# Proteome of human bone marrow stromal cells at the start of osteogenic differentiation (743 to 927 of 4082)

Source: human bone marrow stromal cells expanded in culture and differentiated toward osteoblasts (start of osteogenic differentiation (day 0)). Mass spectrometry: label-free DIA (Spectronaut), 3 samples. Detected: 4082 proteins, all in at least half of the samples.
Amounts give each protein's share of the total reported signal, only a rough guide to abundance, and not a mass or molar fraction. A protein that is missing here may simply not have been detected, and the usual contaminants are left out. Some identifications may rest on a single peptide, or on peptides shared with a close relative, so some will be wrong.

{"Gene": "EIF3G", "Protein": "Eukaryotic translation initiation factor 3 subunit G", "Abundance (%)": 0.02}
{"Gene": "SLC14A1", "Protein": "Urea transporter 1", "Abundance (%)": 0.02}
{"Gene": "ANP32B", "Protein": "Acidic leucine-rich nuclear phosphoprotein 32 family member B", "Abundance (%)": 0.02}
{"Gene": "NDUFA9", "Protein": "NADH dehydrogenase [ubiquinone] 1 alpha subcomplex subunit 9, mitochondrial", "Abundance (%)": 0.02}
{"Gene": "NOMO2", "Protein": "BOS complex subunit NOMO2", "Abundance (%)": 0.02}
{"Gene": "ACAA2", "Protein": "3-ketoacyl-CoA thiolase, mitochondrial", "Abundance (%)": 0.02}
{"Gene": "PAPSS2", "Protein": "Bifunctional 3'-phosphoadenosine 5'-phosphosulfate synthase 2", "Abundance (%)": 0.02}
{"Gene": "ACAT1", "Protein": "Acetyl-CoA acetyltransferase, mitochondrial", "Abundance (%)": 0.02}
{"Gene": "PUF60", "Protein": "Poly(U)-binding-splicing factor PUF60", "Abundance (%)": 0.02}
{"Gene": "NAP1L4", "Protein": "Nucleosome assembly protein 1-like 4", "Abundance (%)": 0.02}
{"Gene": "AIMP2", "Protein": "Aminoacyl tRNA synthase complex-interacting multifunctional protein 2", "Abundance (%)": 0.02}
{"Gene": "SPECC1L", "Protein": "Cytospin-A", "Abundance (%)": 0.02}
{"Gene": "ELAVL1", "Protein": "ELAV-like protein 1", "Abundance (%)": 0.02}
{"Gene": "ASS1", "Protein": "Argininosuccinate synthase", "Abundance (%)": 0.02}
{"Gene": "TUBA3C/TUBA3D", "Protein": "Tubulin alpha-3C chain", "Abundance (%)": 0.02}
{"Gene": "GLO1", "Protein": "Lactoylglutathione lyase", "Abundance (%)": 0.02}
{"Gene": "BLVRA", "Protein": "Biliverdin reductase A", "Abundance (%)": 0.02}
{"Gene": "ESD", "Protein": "S-formylglutathione hydrolase", "Abundance (%)": 0.02}
{"Gene": "SPAG9", "Protein": "C-Jun-amino-terminal kinase-interacting protein 4", "Abundance (%)": 0.02}
{"Gene": "CTSA", "Protein": "Lysosomal protective protein", "Abundance (%)": 0.02}
{"Gene": "GJA1", "Protein": "Gap junction alpha-1 protein", "Abundance (%)": 0.02}
{"Gene": "TIMP3", "Protein": "Metalloproteinase inhibitor 3", "Abundance (%)": 0.02}
{"Gene": "TRAM1", "Protein": "Translocating chain-associated membrane protein 1", "Abundance (%)": 0.02}
{"Gene": "OTUB1", "Protein": "Ubiquitin thioesterase OTUB1", "Abundance (%)": 0.019}
{"Gene": "RANGAP1", "Protein": "Ran GTPase-activating protein 1", "Abundance (%)": 0.019}
{"Gene": "RIC8A", "Protein": "Chaperone Ric-8A", "Abundance (%)": 0.019}
{"Gene": "GLOD4", "Protein": "Glyoxalase domain-containing protein 4", "Abundance (%)": 0.019}
{"Gene": "SH3GL1", "Protein": "Endophilin-A2", "Abundance (%)": 0.019}
{"Gene": "SRPRB", "Protein": "Signal recognition particle receptor subunit beta", "Abundance (%)": 0.019}
{"Gene": "COPS6", "Protein": "COP9 signalosome complex subunit 6", "Abundance (%)": 0.019}
{"Gene": "ALDH9A1", "Protein": "4-trimethylaminobutyraldehyde dehydrogenase", "Abundance (%)": 0.019}
{"Gene": "DHX15", "Protein": "ATP-dependent RNA helicase DHX15", "Abundance (%)": 0.019}
{"Gene": "YWHAH", "Protein": "14-3-3 protein eta", "Abundance (%)": 0.019}
{"Gene": "PRKACA", "Protein": "cAMP-dependent protein kinase catalytic subunit alpha", "Abundance (%)": 0.019}
{"Gene": "UFL1", "Protein": "E3 UFM1-protein ligase 1", "Abundance (%)": 0.019}
{"Gene": "ACSL3", "Protein": "Fatty acid CoA ligase Acsl3", "Abundance (%)": 0.019}
{"Gene": "PRKAA1", "Protein": "5'-AMP-activated protein kinase catalytic subunit alpha-1", "Abundance (%)": 0.019}
{"Gene": "SRRM2", "Protein": "Serine/arginine repetitive matrix protein 2", "Abundance (%)": 0.019}
{"Gene": "ILK", "Protein": "Scaffold protein ILK", "Abundance (%)": 0.019}
{"Gene": "SNX1", "Protein": "Sorting nexin-1", "Abundance (%)": 0.019}
{"Gene": "ADSS2", "Protein": "Adenylosuccinate synthetase isozyme 2", "Abundance (%)": 0.019}
{"Gene": "LETM1", "Protein": "Mitochondrial proton/calcium exchanger protein", "Abundance (%)": 0.019}
{"Gene": "TCIRG1", "Protein": "V-type proton ATPase 116 kDa subunit a 3", "Abundance (%)": 0.019}
{"Gene": "SORBS2", "Protein": "Sorbin and SH3 domain-containing protein 2", "Abundance (%)": 0.019}
{"Gene": "TUBB4A", "Protein": "Tubulin beta-4A chain", "Abundance (%)": 0.019}
{"Gene": "NCEH1", "Protein": "Neutral cholesterol ester hydrolase 1", "Abundance (%)": 0.019}
{"Gene": "P3H3", "Protein": "Prolyl 3-hydroxylase 3", "Abundance (%)": 0.019}
{"Gene": "PDHB", "Protein": "Pyruvate dehydrogenase E1 component subunit beta, mitochondrial", "Abundance (%)": 0.019}
{"Gene": "CAST", "Protein": "Calpastatin", "Abundance (%)": 0.019}
{"Gene": "MAGED2", "Protein": "Melanoma-associated antigen D2", "Abundance (%)": 0.019}
{"Gene": "ITPA", "Protein": "Inosine triphosphate pyrophosphatase", "Abundance (%)": 0.019}
{"Gene": "PDHA1", "Protein": "Pyruvate dehydrogenase E1 component subunit alpha, somatic form, mitochondrial", "Abundance (%)": 0.019}
{"Gene": "AHCYL2", "Protein": "Adenosylhomocysteinase 3", "Abundance (%)": 0.019}
{"Gene": "PSMA3", "Protein": "Proteasome subunit alpha type-3", "Abundance (%)": 0.019}
{"Gene": "PSMD7", "Protein": "26S proteasome non-ATPase regulatory subunit 7", "Abundance (%)": 0.019}
{"Gene": "FXR1", "Protein": "RNA-binding protein FXR1", "Abundance (%)": 0.019}
{"Gene": "POR", "Protein": "NADPH--cytochrome P450 reductase", "Abundance (%)": 0.019}
{"Gene": "CCN2", "Protein": "CCN family member 2", "Abundance (%)": 0.019}
{"Gene": "CEMIP", "Protein": "Cell migration-inducing and hyaluronan-binding protein", "Abundance (%)": 0.018}
{"Gene": "FAF2", "Protein": "FAS-associated factor 2", "Abundance (%)": 0.018}
{"Gene": "ALCAM", "Protein": "CD166 antigen", "Abundance (%)": 0.018}
{"Gene": "MYO1E", "Protein": "Unconventional myosin-Ie", "Abundance (%)": 0.018}
{"Gene": "XPNPEP1", "Protein": "Xaa-Pro aminopeptidase 1", "Abundance (%)": 0.018}
{"Gene": "MYLK", "Protein": "Myosin light chain kinase, smooth muscle", "Abundance (%)": 0.018}
{"Gene": "PML", "Protein": "Protein PML", "Abundance (%)": 0.018}
{"Gene": "NPC1", "Protein": "NPC intracellular cholesterol transporter 1", "Abundance (%)": 0.018}
{"Gene": "BGN", "Protein": "Biglycan", "Abundance (%)": 0.018}
{"Gene": "ATP6V0A1", "Protein": "V-type proton ATPase 116 kDa subunit a 1", "Abundance (%)": 0.018}
{"Gene": "MTDH", "Protein": "Protein LYRIC", "Abundance (%)": 0.018}
{"Gene": "U2AF2", "Protein": "Splicing factor U2AF 65 kDa subunit", "Abundance (%)": 0.018}
{"Gene": "ATP6V1E1", "Protein": "V-type proton ATPase subunit E 1", "Abundance (%)": 0.018}
{"Gene": "NUCB1", "Protein": "Nucleobindin-1", "Abundance (%)": 0.018}
{"Gene": "NDUFS1", "Protein": "NADH-ubiquinone oxidoreductase 75 kDa subunit, mitochondrial", "Abundance (%)": 0.018}
{"Gene": "LONP1", "Protein": "Lon protease homolog, mitochondrial", "Abundance (%)": 0.018}
{"Gene": "ETFB", "Protein": "Electron transfer flavoprotein subunit beta", "Abundance (%)": 0.018}
{"Gene": "RECK", "Protein": "Reversion-inducing cysteine-rich protein with Kazal motifs", "Abundance (%)": 0.018}
{"Gene": "EWSR1", "Protein": "RNA-binding protein EWS", "Abundance (%)": 0.018}
{"Gene": "SBDS", "Protein": "Ribosome maturation protein SBDS", "Abundance (%)": 0.018}
{"Gene": "PNMA3", "Protein": "Paraneoplastic antigen Ma3", "Abundance (%)": 0.018}
{"Gene": "PTPA", "Protein": "Serine/threonine-protein phosphatase 2A activator", "Abundance (%)": 0.018}
{"Gene": "DCTN1", "Protein": "Dynactin subunit 1", "Abundance (%)": 0.018}
{"Gene": "ARSB", "Protein": "Arylsulfatase B", "Abundance (%)": 0.018}
{"Gene": "PRKAR2A", "Protein": "cAMP-dependent protein kinase type II-alpha regulatory subunit", "Abundance (%)": 0.018}
{"Gene": "SQSTM1", "Protein": "Sequestosome-1", "Abundance (%)": 0.018}
{"Gene": "SDCBP", "Protein": "Syntenin-1", "Abundance (%)": 0.018}
{"Gene": "ACOT7", "Protein": "Cytosolic acyl coenzyme A thioester hydrolase", "Abundance (%)": 0.018}
{"Gene": "ENPP1", "Protein": "Ectonucleotide pyrophosphatase/phosphodiesterase family member 1", "Abundance (%)": 0.018}
{"Gene": "RECQL", "Protein": "ATP-dependent DNA helicase Q1", "Abundance (%)": 0.018}
{"Gene": "PRPF8", "Protein": "Pre-mRNA-processing-splicing factor 8", "Abundance (%)": 0.018}
{"Gene": "PSMD4", "Protein": "26S proteasome non-ATPase regulatory subunit 4", "Abundance (%)": 0.018}
{"Gene": "GBF1", "Protein": "Golgi-specific brefeldin A-resistance guanine nucleotide exchange factor 1", "Abundance (%)": 0.018}
{"Gene": "SF3B2", "Protein": "Splicing factor 3B subunit 2", "Abundance (%)": 0.018}
{"Gene": "PRMT1", "Protein": "Protein arginine N-methyltransferase 1", "Abundance (%)": 0.018}
{"Gene": "PPP1R7", "Protein": "Protein phosphatase 1 regulatory subunit 7", "Abundance (%)": 0.018}
{"Gene": "PRAF2", "Protein": "PRA1 family protein 2", "Abundance (%)": 0.018}
{"Gene": "NANS", "Protein": "N-acetylneuraminate-9-phosphate synthase", "Abundance (%)": 0.018}
{"Gene": "SPPL2A", "Protein": "Signal peptide peptidase-like 2A", "Abundance (%)": 0.017}
{"Gene": "NUCB2", "Protein": "Nucleobindin-2", "Abundance (%)": 0.017}
{"Gene": "TMX1", "Protein": "Thioredoxin-related transmembrane protein 1", "Abundance (%)": 0.017}
{"Gene": "KTN1", "Protein": "Kinectin", "Abundance (%)": 0.017}
{"Gene": "ALDH1B1", "Protein": "Aldehyde dehydrogenase X, mitochondrial", "Abundance (%)": 0.017}
{"Gene": "GLB1", "Protein": "Beta-galactosidase", "Abundance (%)": 0.017}
{"Gene": "CPT1A", "Protein": "Carnitine O-palmitoyltransferase 1, liver isoform", "Abundance (%)": 0.017}
{"Gene": "RAB3GAP2", "Protein": "Rab3 GTPase-activating protein non-catalytic subunit", "Abundance (%)": 0.017}
{"Gene": "COTL1", "Protein": "Coactosin-like protein", "Abundance (%)": 0.017}
{"Gene": "TMED9", "Protein": "Transmembrane emp24 domain-containing protein 9", "Abundance (%)": 0.017}
{"Gene": "FUBP3", "Protein": "Far upstream element-binding protein 3", "Abundance (%)": 0.017}
{"Gene": "PCK2", "Protein": "Phosphoenolpyruvate carboxykinase [GTP], mitochondrial", "Abundance (%)": 0.017}
{"Gene": "EIF3F", "Protein": "Eukaryotic translation initiation factor 3 subunit F", "Abundance (%)": 0.017}
{"Gene": "EIF6", "Protein": "Eukaryotic translation initiation factor 6", "Abundance (%)": 0.017}
{"Gene": "ADD1", "Protein": "Alpha-adducin", "Abundance (%)": 0.017}
{"Gene": "XPOT", "Protein": "Exportin-T", "Abundance (%)": 0.017}
{"Gene": "TP53I3", "Protein": "Quinone oxidoreductase PIG3", "Abundance (%)": 0.017}
{"Gene": "RANBP1", "Protein": "Ran-specific GTPase-activating protein", "Abundance (%)": 0.017}
{"Gene": "SSR4", "Protein": "Translocon-associated protein subunit delta", "Abundance (%)": 0.017}
{"Gene": "PLXNB2", "Protein": "Plexin-B2", "Abundance (%)": 0.017}
{"Gene": "SNX3", "Protein": "Sorting nexin-3", "Abundance (%)": 0.017}
{"Gene": "PRPS1", "Protein": "Ribose-phosphate pyrophosphokinase 1", "Abundance (%)": 0.017}
{"Gene": "PSMD1", "Protein": "26S proteasome non-ATPase regulatory subunit 1", "Abundance (%)": 0.017}
{"Gene": "RPL30", "Protein": "Large ribosomal subunit protein eL30", "Abundance (%)": 0.017}
{"Gene": "TPT1", "Protein": "Translationally-controlled tumor protein", "Abundance (%)": 0.017}
{"Gene": "TXNRD1", "Protein": "Thioredoxin reductase 1, cytoplasmic", "Abundance (%)": 0.017}
{"Gene": "MAPK3", "Protein": "Mitogen-activated protein kinase 3", "Abundance (%)": 0.017}
{"Gene": "YWHAQ", "Protein": "14-3-3 protein theta", "Abundance (%)": 0.017}
{"Gene": "NDUFS2", "Protein": "NADH dehydrogenase [ubiquinone] iron-sulfur protein 2, mitochondrial", "Abundance (%)": 0.017}
{"Gene": "RSL1D1", "Protein": "Ribosomal L1 domain-containing protein 1", "Abundance (%)": 0.017}
{"Gene": "KPNA3", "Protein": "Importin subunit alpha-4", "Abundance (%)": 0.017}
{"Gene": "PREP", "Protein": "Prolyl endopeptidase", "Abundance (%)": 0.017}
{"Gene": "RALY", "Protein": "RNA-binding protein Raly", "Abundance (%)": 0.017}
{"Gene": "PSMA5", "Protein": "Proteasome subunit alpha type-5", "Abundance (%)": 0.017}
{"Gene": "B4GALT1", "Protein": "Beta-1,4-galactosyltransferase 1", "Abundance (%)": 0.017}
{"Gene": "PPP2CB", "Protein": "Serine/threonine-protein phosphatase 2A catalytic subunit beta isoform", "Abundance (%)": 0.017}
{"Gene": "CAPG", "Protein": "Macrophage-capping protein", "Abundance (%)": 0.017}
{"Gene": "MBNL2", "Protein": "Muscleblind-like protein 2", "Abundance (%)": 0.017}
{"Gene": "SMPD1", "Protein": "Sphingomyelin phosphodiesterase", "Abundance (%)": 0.017}
{"Gene": "SNRPA", "Protein": "U1 small nuclear ribonucleoprotein A", "Abundance (%)": 0.017}
{"Gene": "NACA", "Protein": "Nascent polypeptide-associated complex subunit alpha, muscle-specific form", "Abundance (%)": 0.017}
{"Gene": "ENO2", "Protein": "Gamma-enolase", "Abundance (%)": 0.017}
{"Gene": "OGDH", "Protein": "2-oxoglutarate dehydrogenase complex component E1", "Abundance (%)": 0.017}
{"Gene": "MTCH2", "Protein": "Mitochondrial carrier homolog 2", "Abundance (%)": 0.017}
{"Gene": "ABCE1", "Protein": "ATP-binding cassette sub-family E member 1", "Abundance (%)": 0.016}
{"Gene": "SNRNP70", "Protein": "U1 small nuclear ribonucleoprotein 70 kDa", "Abundance (%)": 0.016}
{"Gene": "DDX19A", "Protein": "ATP-dependent RNA helicase DDX19A", "Abundance (%)": 0.016}
{"Gene": "STAU1", "Protein": "Double-stranded RNA-binding protein Staufen homolog 1", "Abundance (%)": 0.016}
{"Gene": "FAM3C", "Protein": "Protein FAM3C", "Abundance (%)": 0.016}
{"Gene": "RPE", "Protein": "Ribulose-phosphate 3-epimerase", "Abundance (%)": 0.016}
{"Gene": "MPRIP", "Protein": "Myosin phosphatase Rho-interacting protein", "Abundance (%)": 0.016}
{"Gene": "VASP", "Protein": "Vasodilator-stimulated phosphoprotein", "Abundance (%)": 0.016}
{"Gene": "UBA6", "Protein": "Ubiquitin-like modifier-activating enzyme 6", "Abundance (%)": 0.016}
{"Gene": "SACM1L", "Protein": "Phosphatidylinositol-3-phosphatase SAC1", "Abundance (%)": 0.016}
{"Gene": "RPLP2", "Protein": "Large ribosomal subunit protein P2", "Abundance (%)": 0.016}
{"Gene": "GPX8", "Protein": "Probable glutathione peroxidase 8", "Abundance (%)": 0.016}
{"Gene": "EIF3D", "Protein": "Eukaryotic translation initiation factor 3 subunit D", "Abundance (%)": 0.016}
{"Gene": "PSMC6", "Protein": "26S proteasome regulatory subunit 10B", "Abundance (%)": 0.016}
{"Gene": "ATP6V1H", "Protein": "V-type proton ATPase subunit H", "Abundance (%)": 0.016}
{"Gene": "DYNC1I2", "Protein": "Cytoplasmic dynein 1 intermediate chain 2", "Abundance (%)": 0.016}
{"Gene": "DSP", "Protein": "Desmoplakin", "Abundance (%)": 0.016}
{"Gene": "GNPDA1", "Protein": "Glucosamine-6-phosphate deaminase 1", "Abundance (%)": 0.016}
{"Gene": "EIF4H", "Protein": "Eukaryotic translation initiation factor 4H", "Abundance (%)": 0.016}
{"Gene": "REXO2", "Protein": "Oligoribonuclease, mitochondrial", "Abundance (%)": 0.016}
{"Gene": "STAT6", "Protein": "Signal transducer and activator of transcription 6", "Abundance (%)": 0.016}
{"Gene": "GALNT2", "Protein": "Polypeptide N-acetylgalactosaminyltransferase 2", "Abundance (%)": 0.016}
{"Gene": "AP3M1", "Protein": "AP-3 complex subunit mu-1", "Abundance (%)": 0.016}
{"Gene": "BUB3", "Protein": "Mitotic checkpoint protein BUB3", "Abundance (%)": 0.016}
{"Gene": "RAD23A", "Protein": "UV excision repair protein RAD23 homolog A", "Abundance (%)": 0.016}
{"Gene": "PAPSS1", "Protein": "Bifunctional 3'-phosphoadenosine 5'-phosphosulfate synthase 1", "Abundance (%)": 0.016}
{"Gene": "UTRN", "Protein": "Utrophin", "Abundance (%)": 0.016}
{"Gene": "IMMT", "Protein": "MICOS complex subunit MIC60", "Abundance (%)": 0.016}
{"Gene": "NUDCD3", "Protein": "NudC domain-containing protein 3", "Abundance (%)": 0.016}
{"Gene": "RPL23", "Protein": "Large ribosomal subunit protein uL14", "Abundance (%)": 0.016}
{"Gene": "PSMB1", "Protein": "Proteasome subunit beta type-1", "Abundance (%)": 0.016}
{"Gene": "PSMD12", "Protein": "26S proteasome non-ATPase regulatory subunit 12", "Abundance (%)": 0.016}
{"Gene": "PSME1", "Protein": "Proteasome activator complex subunit 1", "Abundance (%)": 0.015}
{"Gene": "RBMS1", "Protein": "RNA-binding motif, single-stranded-interacting protein 1", "Abundance (%)": 0.015}
{"Gene": "NUDT5", "Protein": "ADP-sugar pyrophosphatase", "Abundance (%)": 0.015}
{"Gene": "GMPPB", "Protein": "Mannose-1-phosphate guanylyltransferase catalytic subunit beta", "Abundance (%)": 0.015}
{"Gene": "FHL1", "Protein": "Four and a half LIM domains protein 1", "Abundance (%)": 0.015}
{"Gene": "HEXA", "Protein": "Beta-hexosaminidase subunit alpha", "Abundance (%)": 0.015}
{"Gene": "PFKL", "Protein": "ATP-dependent 6-phosphofructokinase, liver type", "Abundance (%)": 0.015}
{"Gene": "AK2", "Protein": "Adenylate kinase 2, mitochondrial", "Abundance (%)": 0.015}
{"Gene": "TSPO", "Protein": "Translocator protein", "Abundance (%)": 0.015}
{"Gene": "CAPZB", "Protein": "F-actin-capping protein subunit beta", "Abundance (%)": 0.015}
{"Gene": "RRAGC", "Protein": "Ras-related GTP-binding protein C", "Abundance (%)": 0.015}
{"Gene": "FKBP3", "Protein": "Peptidyl-prolyl cis-trans isomerase FKBP3", "Abundance (%)": 0.015}
{"Gene": "TM9SF2", "Protein": "Transmembrane 9 superfamily member 2", "Abundance (%)": 0.015}